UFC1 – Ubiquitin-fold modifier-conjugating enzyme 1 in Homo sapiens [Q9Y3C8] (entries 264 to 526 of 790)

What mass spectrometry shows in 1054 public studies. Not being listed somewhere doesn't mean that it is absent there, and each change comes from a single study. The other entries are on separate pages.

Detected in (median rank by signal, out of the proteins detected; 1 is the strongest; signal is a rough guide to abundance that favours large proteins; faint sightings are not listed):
synovial fibroblasts: #1900 of 6000 (1 study)
interventricular septum: #1800 of 5400 (1 study)
NB1 cells: #2200 of 8300 (2 studies, 910 to 3600)
SW48 cells: #1400 of 3400 (1 study)
heart left ventricle: #2000 of 6800 (2 studies, 1600 to 2500)
iPSC-derived astrocytes: #2000 of 6800 (4 studies, 690 to 4500)
low-density neutrophils: #1400 of 3200 (1 study)
HT-1080 cells: #2000 of 6600 (4 studies, 1100 to 3100)
coronary artery endothelial cells: #1700 of 4800 (2 studies, 1400 to 2000)
LNCaP cells: #2000 of 6400 (4 studies, 1700 to 3300)
pancreatic duct-like organoids: #1800 of 5200 (2 studies, 1200 to 2400)
MCF-7 cells: #1900 of 5900 (23 studies, middle half 1500 to 2800)
SET-2 cells: #1900 of 5900 (1 study)
HSB-2 cells: #1400 of 3300 (1 study)
OVCAR-3 cells: #2300 of 8700 (2 studies, 1400 to 3300)
adrenal gland: #1800 of 4900 (2 studies, 1300 to 2300)
hepatocyte spheroids: #1500 of 3700 (1 study)
Caco-2 cells: #1800 of 4900 (6 studies, 1000 to 2700)
pelvis: #1900 of 5400 (1 study)
iPSC-derived macrophages: #1700 of 4500 (4 studies, 1300 to 4300)
Kasumi-1 cells: #1700 of 4500 (3 studies, 1300 to 1800)
substantia nigra: #1800 of 5000 (2 studies, 1600 to 2000)
HPB-ALL cells: #1500 of 3200 (1 study)
Purkinje cells: #1500 of 3400 (1 study)
medulla oblongata: #1400 of 2900 (1 study)
OE19 cells: #1500 of 3200 (1 study)
CD8+ T cell clones: #1400 of 2800 (1 study)
proximal colon: #1000 of 1600 (1 study)
telencephalic organoids: #2000 of 5900 (1 study)
liver sinusoidal endothelial cells: #2100 of 6800 (1 study)
T-REx-293 cells: #2200 of 7100 (2 studies, 1700 to 2700)
skin tumor: #2100 of 6500 (1 study)
oral squamous cell carcinoma: #1700 of 4600 (1 study)
LGG275 astrocytoma cells: #1900 of 5300 (1 study)
AML cells: #2000 of 5800 (4 studies, 740 to 3200)
BT40 cells: #1800 of 4600 (1 study)
HMy2.C1R cells: #2300 of 7700 (1 study)
terminal ileum: #1000 of 1500 (1 study)
SK-N-SH cells (Homo sapiens with Japanese encephalitis virus): #1500 of 3200 (1 study)
A549 cells (Homo sapiens with Influenza A virus): #1900 of 5600 (3 studies, 1900 to 2100)
U-87 MG cells: #1900 of 5200 (4 studies, 1400 to 2500)
meningioma: #1200 of 2100 (1 study)
glioma stem cells: #2400 of 8500 (2 studies, 2000 to 2800)
pancreatic tumor epithelium: #1500 of 3200 (1 study)
pancreatic cancer cells: #2200 of 7000 (2 studies, 2000 to 2400)
NB4 cells: #1800 of 4900 (2 studies, 1500 to 2200)
glioblastoma primary cells: #1500 of 3200 (1 study)
SK-N-BE(2) cells: #2100 of 6600 (2 studies, 1200 to 3000)
A549 cells: #2100 of 6500 (24 studies, middle half 1800 to 2700)
heart: #1700 of 4200 (1 study)
intestinal organoid monolayers (Homo sapiens with microbial community): #2100 of 6300 (1 study)
kidney: #1700 of 4200 (4 studies, 1400 to 2500)
choroid plexus organoids: #2100 of 6300 (1 study)
ACHN cells: #1600 of 3400 (1 study)
MDA-MB-436 cells: #1100 of 1600 (1 study)
P12-ICHIKAWA cells: #1500 of 3300 (1 study)
skin fibroblasts: #1800 of 4500 (6 studies, 980 to 1900)
iPSC-derived podocytes: #1600 of 3400 (1 study)
trophectoderm-like cells: #2500 of 8600 (1 study)
HaCaT cells: #2200 of 7100 (4 studies, 2000 to 2600)
VL-17A cells: #2100 of 6100 (1 study)
colon cancer cells: #2100 of 6100 (1 study)
pericytes (Homo sapiens with Severe acute respiratory syndrome coronavirus 2): #2200 of 6500 (1 study)
cartilage chondrocytes: #1500 of 3100 (1 study)
ALL-SIL cells: #1500 of 3300 (1 study)
cardiac fibroblasts: #1500 of 3200 (2 studies, 1400 to 1700)
Caco-2 cells (Homo sapiens with Severe acute respiratory syndrome coronavirus 2): #1900 of 4900 (3 studies, 1500 to 2200)
LS174T cells: #1600 of 3500 (1 study)
Calu-3 cells (Homo sapiens with Severe acute respiratory syndrome coronavirus 2): #2300 of 7400 (4 studies, 1400 to 3700)
CD3+ T cells: #1500 of 3100 (1 study)
SK-N-SH cells (Homo sapiens with West Nile virus): #1500 of 3200 (1 study)
hippocampal graft (Homo sapiens with Mus musculus): #2400 of 7600 (1 study)
MKN45 cells: #1300 of 2400 (1 study)
U2OS cells: #2200 of 6500 (14 studies, middle half 1400 to 3400)
epidermis of skin equivalent: #1600 of 3700 (1 study)
iPSC-derived myoblasts: #2100 of 5700 (1 study)
giant cell tumor of bone cells: #2300 of 7000 (1 study)
KG-1 cells: #2100 of 6000 (1 study)
T24 cells: #2100 of 5700 (3 studies, 1900 to 2800)
U937 cells: #2000 of 5400 (6 studies, 1400 to 2900)
DKFZ-BT40 cells: #2000 of 5600 (1 study)
U1 cells (Homo sapiens with Human immunodeficiency virus 1): #2200 of 6400 (1 study)
induced pluripotent stem cells: #2400 of 7800 (12 studies, middle half 1900 to 3700)
HT-29 cells: #2500 of 8300 (4 studies, 2000 to 2800)
pancreatic stellate cells: #1800 of 4200 (1 study)
ECRF24 cells: #1600 of 3300 (1 study)
U251 cells: #2000 of 5400 (3 studies, 2000 to 2900)
HAP1 cells: #2300 of 7100 (9 studies, middle half 2200 to 3700)
thyroid gland: #1800 of 4100 (2 studies, 1400 to 2200)
bone marrow leukemic blasts: #1300 of 2200 (1 study)
thymus: #1500 of 3100 (1 study)
KM12 cells: #2100 of 5500 (2 studies, 2000 to 2100)
colorectal cancer organoids: #2200 of 6300 (2 studies, 1900 to 2500)
frontal cortex: #1700 of 3700 (5 studies, 950 to 2100)
OV231 cells: #2400 of 7200 (1 study)
cancer-associated fibroblasts: #2300 of 6700 (2 studies, 1500 to 3100)
gingival fibroblasts (Homo sapiens with Human alphaherpesvirus 1): #2000 of 5200 (1 study)
bone marrow mesenchymal stromal cells: #1900 of 4800 (2 studies, 1800 to 2100)
cancer cell lines: #2300 of 6900 (2 studies, 1800 to 2800)
NT2-D1 cells: #1900 of 4800 (1 study)
Caki-2 cells: #1600 of 3300 (1 study)
HFF-1 cells: #1900 of 4700 (4 studies, 1100 to 3100)
neutrophils: #1500 of 2900 (5 studies, 840 to 2100)
monocyte-derived mature dendritic cells (Homo sapiens with Human alphaherpesvirus 1): #1700 of 3900 (1 study)
H1299 cells: #2400 of 7500 (2 studies, 1700 to 3200)
induced hepatocytes: #2200 of 5900 (1 study)
regulatory T cells: #1600 of 3100 (1 study)
HaCaT cells (Homo sapiens with Human alphaherpesvirus 1): #2100 of 5800 (1 study)
glomerulus: #1200 of 1800 (2 studies)
A375 cells: #2200 of 6000 (13 studies, middle half 1700 to 2400)
pheochromocytoma cells: #1700 of 3600 (1 study)
RPTEC/TERT1 cells: #1700 of 3300 (2 studies, 1500 to 1800)
mature monocyte-derived dendritic cells: #1800 of 3800 (1 study)
A549 cells (Homo sapiens with Influenza B virus): #2100 of 5300 (1 study)
olfactory mucosa: #1700 of 3300 (1 study)
glioblastoma tumor: #1600 of 3100 (1 study)
pericytes (Homo sapiens with Human immunodeficiency virus 1 with Severe acute respiratory syndrome coronavirus 2): #2300 of 6500 (1 study)
MCF10A cells: #2300 of 6300 (7 studies, 1600 to 2700)
SK-N-SH cells: #1700 of 3300 (1 study)
lung microvascular endothelial cells: #2000 of 4600 (1 study)
Burkitt lymphoma tumor: #2000 of 4900 (1 study)
OMM2.5 cells: #1700 of 3400 (1 study)
iPSC-derived astrocytes (Homo sapiens with JC polyomavirus): #2500 of 7600 (1 study)
KM12SM cells: #2400 of 6700 (1 study)
HepaRG cells: #1400 of 2200 (2 studies, 1300 to 1400)
hTERT RPE-1 cells: #2400 of 7100 (3 studies, 1500 to 2800)
left ventricle myocardium: #1500 of 2700 (2 studies, 1300 to 1800)
GAMG cells: #2400 of 7000 (2 studies, 2100 to 2800)
T-ALL cells: #2000 of 4800 (2 studies, 620 to 3400)
hepatic stellate cells: #2300 of 6400 (1 study)
AC16 cells: #2300 of 6500 (2 studies, 1600 to 3000)
HD-MB03 cells: #1900 of 4300 (2 studies, 1800 to 2000)
SiHa cells (Homo sapiens with Human papillomavirus type 16): #1800 of 3900 (1 study)
HCT116 cells: #2200 of 5900 (24 studies, middle half 1800 to 2700)
colorectal tumor: #1900 of 4000 (5 studies, 1600 to 4200)
iPSC-derived neurons: #2400 of 6800 (6 studies, 2000 to 5000)
cerebral cortex: #2200 of 5500 (5 studies, 1600 to 3600)
MEG-01 cells: #2500 of 7300 (2 studies, 1600 to 3500)
cerebral organoids: #2300 of 6100 (7 studies, 1200 to 3600)
SEM cells: #2700 of 8100 (1 study)
HPAF-II cells: #1500 of 2700 (3 studies, 590 to 2600)
mature monocyte-derived dendritic cells (Homo sapiens with human herpesvirus 1): #1800 of 3800 (1 study)
ML-2 cells: #2300 of 5800 (1 study)
liver: #2100 of 4800 (15 studies, middle half 1700 to 2400)
MDA-MB-415 cells: #1900 of 4000 (1 study)
WaGa cells (Homo sapiens with Merkel cell polyomavirus): #1900 of 4200 (1 study)
urinary bladder: #2000 of 4600 (1 study)
DLD-1 cells: #2000 of 4600 (7 studies, 1300 to 2700)
parietal cortex: #1800 of 3700 (1 study)
MKL-1 cells (Homo sapiens with Merkel cell polyomavirus): #1900 of 3900 (1 study)
exocrine pancreas parenchyma: #1500 of 2500 (1 study)
LS180 cells: #3200 of 11000 (1 study)
CD4+ T cells: #2700 of 7700 (2 studies, 2200 to 3100)
peripheral blood leukemia cells: #2300 of 5600 (3 studies, 2000 to 2500)
H9 embryonic stem cells: #2000 of 4600 (1 study)
HepG2 cells: #2500 of 7000 (16 studies, middle half 1900 to 2900)
premotor cortex: #1800 of 3700 (1 study)
myoblasts (Homo sapiens with Zika virus): #1700 of 3300 (1 study)
stem cell-derived cerebral organoids: #2300 of 5600 (1 study)
iPSC-derived midbrain progenitor cells: #2500 of 6700 (1 study)
gastric cancer cell lines: #2600 of 7500 (1 study)
monocyte-derived mature dendritic cells: #1900 of 3900 (1 study)
kidney tubules: #2200 of 5000 (1 study)
BJ-5ta cells: #2500 of 6400 (1 study)
myoblasts: #1800 of 3400 (1 study)
dermal fibroblasts: #2300 of 5300 (8 studies, middle half 1700 to 2700)
MDA-MB-231 cells: #2300 of 5300 (24 studies, middle half 1900 to 2700)
kidney cortex: #2100 of 4600 (2 studies, 2000 to 2200)
SW1463 cells: #2900 of 8600 (1 study)
skin: #1800 of 3400 (5 studies, 1000 to 2400)
NLF cells: #1800 of 3600 (1 study)
RERF-LC-KJ cells: #1800 of 3300 (1 study)
LS1034 cells: #2800 of 7900 (1 study)
colon mucosa: #1900 of 3700 (4 studies, 1300 to 2600)
HLE-B3 cells: #2100 of 4600 (1 study)
diffuse intrinsic pontine glioma cells: #1800 of 3300 (1 study)
BE(2)-C cells: #2700 of 7400 (1 study)
MD55A3 cells: #2800 of 7700 (1 study)
KM12C cells: #2600 of 6800 (1 study)
prostate tumor orthograft (Homo sapiens with Mus musculus): #1700 of 3000 (1 study)
RPE1 cells: #1900 of 3800 (4 studies, 1100 to 2500)
conventional CD4+ T cells: #1700 of 3000 (1 study)
neuroepithelial stem cells: #1800 of 3200 (1 study)
C3A cells: #1900 of 3400 (1 study)
A549 cells (Homo sapiens with Severe acute respiratory syndrome coronavirus 2): #2500 of 6000 (2 studies, 2200 to 2700)
MRC-5 cells: #2200 of 4700 (2 studies, 1400 to 3000)
monocyte-derived dendritic cells: #1500 of 2100 (1 study)
mature monocyte-derived dendritic cells (Homo sapiens with human herpesvirus 2): #2000 of 3800 (1 study)
hepatocytes: #2000 of 4100 (7 studies, 1400 to 3600)
CD34+ bone marrow cells: #2000 of 4100 (1 study)
umbilical vein endothelial cells: #2400 of 5600 (4 studies, 1700 to 2800)
H4 neuroglioma cells: #1900 of 3500 (1 study)
skeletal muscle: #1600 of 2600 (6 studies, 1200 to 3000)
ovarian carcinoma: #2100 of 4400 (1 study)
monocyte-derived mature dendritic cells (Homo sapiens with Human alphaherpesvirus 2): #2000 of 3900 (1 study)
CD8+ T cells: #1700 of 2900 (1 study)
PNT1A cells: #2300 of 5300 (1 study)
kidney organoids: #2000 of 3800 (2 studies, 1900 to 2100)
infrarenal aorta: #1600 of 2300 (1 study)
induced neurons: #2700 of 7000 (4 studies, 1600 to 4600)
H4 cells: #2300 of 5100 (1 study)
cardiac organoids: #2600 of 6600 (1 study)
right ventricle myocardium: #1700 of 2600 (1 study)
epidermis: #1700 of 2600 (1 study)
iPSC-derived cardiac cells: #2700 of 6800 (1 study)
MEL202 R625G-DEG cells: #2900 of 7900 (1 study)
placenta: #1700 of 2500 (1 study)
HFFF-TERT fibroblasts (Homo sapiens with Human betaherpesvirus 5): #2900 of 7800 (1 study)
HPNE cells: #2300 of 4900 (1 study)
intestinal epithelial cell monolayers: #2500 of 5500 (1 study)
dental pulp stem cells: #2200 of 4400 (1 study)
mesangial cells: #2700 of 6800 (1 study)
bronchial epithelial cells (Homo sapiens with Severe acute respiratory syndrome coronavirus 2): #2400 of 5400 (1 study)
1BR3-hTERT cells: #2900 of 7400 (1 study)
kidney tubular epithelial cells: #3200 of 9200 (1 study)
neuroblastoma cells: #2100 of 3800 (1 study)
synovial membrane: #2800 of 7000 (1 study)
colon submucosa/wall: #1800 of 3000 (1 study)
UM-UC-3 cells: #2400 of 5200 (1 study)
temporal lobe: #2100 of 3800 (1 study)
olfactory bulb: #1800 of 3000 (2 studies, 1500 to 2200)
HFF-1 cells (Homo sapiens with Monkeypox virus): #1800 of 3000 (1 study)
HFFF2 cells: #2700 of 6700 (1 study)
A-498 cells: #2500 of 5300 (2 studies, 1400 to 3500)
cholangiocytes: #2900 of 7500 (1 study)
coronary artery smooth muscle cells: #2000 of 3600 (2 studies, 1700 to 2300)
A375R cells: #2500 of 5600 (1 study)
olfactory neuroepithelial cells: #1800 of 2900 (1 study)
LN-229 cells: #1800 of 2900 (1 study)
high-grade glioma: #2300 of 4600 (1 study)
293T cells: #2500 of 5400 (2 studies, 1600 to 3300)
brain organoids (Homo sapiens with Oropouche virus): #2400 of 5200 (1 study)
right atrium: #2400 of 5200 (2 studies, 2400 to 2500)
left atrium: #2500 of 5300 (1 study)
HFFF2 cells (Homo sapiens with Human betaherpesvirus 5): #2800 of 6800 (1 study)
fibroblasts (Homo sapiens with human cytomegalovirus): #2800 of 6600 (1 study)
COR-L24 cells: #3100 of 8500 (1 study)
left ventricle: #2400 of 5000 (5 studies, 1800 to 3500)
HFFF-TERT fibroblasts: #2800 of 6900 (2 studies, 2300 to 3400)
SK-N-SH cells (Homo sapiens with Severe acute respiratory syndrome coronavirus 2): #2300 of 4600 (1 study)
iPSC-derived neural cells: #3100 of 8300 (1 study)
BxPC-3 cells: #2000 of 3400 (2 studies)
ABC-1 cells: #2000 of 3300 (1 study)
monocytes (Homo sapiens with Zika virus): #1800 of 2800 (1 study)
pericytes: #2800 of 6500 (1 study)
granulosa cells: #2300 of 4600 (3 studies, 2200 to 2800)
peripheral blood AML blasts: #2600 of 5500 (1 study)
RD cells (Homo sapiens with Enterovirus A71): #1800 of 2600 (1 study)
cardiac microtissue: #2000 of 3300 (1 study)
internal thoracic artery endothelial cells: #1900 of 3000 (1 study)
dermal lymphatic endothelial cells: #2400 of 4600 (1 study)
CHLA-266 cells: #1800 of 2700 (1 study)
SW480 cells: #2800 of 6700 (8 studies, middle half 1800 to 3400)
medulloblastoma: #3000 of 7700 (2 studies, 2000 to 4100)
UPMD2 cells: #2000 of 3200 (1 study)
bronchial epithelial cells: #2100 of 3700 (3 studies, 940 to 2500)
SK-HEP-1 cells: #2100 of 3600 (1 study)
skeletal muscle myotubes: #2100 of 3600 (1 study)
A549 cells (Homo sapiens with Simian adenovirus Y25 with Severe acute respiratory syndrome coronavirus 2): #2800 of 6400 (1 study)
carotid atherosclerotic plaque: #2300 of 4400 (1 study)
Hs 766T cells: #1800 of 2700 (1 study)
A549-hACE2 cells: #2900 of 6700 (1 study)
breast: #2800 of 6600 (2 studies)